NDUFS6, NADH dehydrogenase [ubiquinone] iron-sulfur protein 6, mitochondrial, Cavia porcellus [H0V1N1]

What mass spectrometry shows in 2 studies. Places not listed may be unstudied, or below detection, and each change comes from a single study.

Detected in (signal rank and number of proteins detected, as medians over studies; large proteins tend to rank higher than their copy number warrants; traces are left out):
  retina — no. 1100 of 6600 (1 study)
  choroid — no. 1800 of 6700 (1 study)
  sclera — no. 2100 of 6100 (1 study)

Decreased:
  left ventricle free wall of guinea pig hearts; aortic constriction plus isoproterenol heart failure vs sham control: 1.3× (n=4)